Uqcr10 Complex III subunit 9, Rattus norvegicus

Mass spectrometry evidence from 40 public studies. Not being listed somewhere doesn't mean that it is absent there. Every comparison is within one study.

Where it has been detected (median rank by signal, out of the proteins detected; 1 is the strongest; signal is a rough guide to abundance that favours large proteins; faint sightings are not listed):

  atrial cardiomyocytes | rank 140 of 4400 (1 study)
  kidney tubules | rank 280 of 5900 (1 study)
  heart left ventricle | rank 240 of 3300 (3 studies, 120 to 820)
  cerebellum molecular layer | rank 340 of 5100 (1 study)
  cerebellar white matter | rank 340 of 4900 (1 study)
  glomerulus | rank 400 of 6200 (1 study)
  heart | rank 350 of 4500 (6 studies, 90 to 580)
  trigeminal ganglion | rank 520 of 4800 (1 study)
  hippocampus | rank 830 of 5600 (5 studies, 500 to 2500)
  brain | rank 700 of 3900 (3 studies, 390 to 810)
  kidney | rank 960 of 6200 (4 studies, 770 to 2000)
  INS-1E cells | rank 1300 of 10000 (1 study)
  spinal dorsal horn | rank 540 of 1700 (1 study)
  oligodendrocyte precursor cells | rank 1300 of 3400 (1 study)
  frontal cortex | rank 1700 of 5800 (2 studies, 1000 to 2400)
  biotube graft | rank 940 of 1600 (1 study)
  colon | rank 1200 of 1800 (1 study)
  skeletal muscle | rank 1700 of 3400 (1 study)
  cardiomyocyte-neuron co-culture | rank 1600 of 2500 (1 study)
  testis | rank 2100 of 4400 (2 studies, 670 to 3600)
  PC12 cells | rank 2100 of 3600 (1 study)
  bone marrow mesenchymal stromal cells | rank 3100 of 7300 (1 study)
  Sertoli cells | rank 2600 of 4400 (1 study)
  submandibular gland | rank 2700 of 4700 (1 study)
  R28 cells | rank 2800 of 4200 (1 study)
  NR8383 cells | rank 3700 of 6000 (1 study)
  neurointermediate lobe of pituitary | rank 4500 of 6800 (1 study)

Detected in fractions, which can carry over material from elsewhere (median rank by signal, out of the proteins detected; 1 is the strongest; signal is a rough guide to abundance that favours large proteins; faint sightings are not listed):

  INS-1E cells, nucleus | rank 290 of 9300 (1 study)
  liver, microsomes | rank 660 of 5400 (1 study)
  INS-1E cells, membranes | rank 1200 of 9300 (1 study)
  frontal cortex, synaptosomes | rank 1700 of 6700 (1 study)

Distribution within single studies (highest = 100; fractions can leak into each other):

  kidney 100, skeletal muscle 99, testis 38, lung 15
  fractions of INS-1E cells: nucleus 100, membranes 11, whole 11

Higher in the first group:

  membrane-enriched fraction of rat L6 myoblast cell line differentiated into myotubes | 7-day myotubes vs undifferentiated myoblasts | 1.4-fold (n=3)

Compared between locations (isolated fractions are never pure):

  Rattus norvegicus | brain vs liver | 2.7-fold higher (n=3)
  femoral bone tissue of rats | defect callus with scaffold vs contralateral bone, diabetic rats, 21 days | 1.4-fold higher (n=4)
  Rattus norvegicus INS-1E cells | nucleus vs total lysate | 8.4-fold higher (n=3)
  Rattus norvegicus | kidney vs liver | 1.8-fold higher (n=3)
  Rattus norvegicus | lung vs kidney | 6.8-fold lower (n=4)
  Rattus norvegicus | testis vs kidney | 2.6-fold lower (n=4)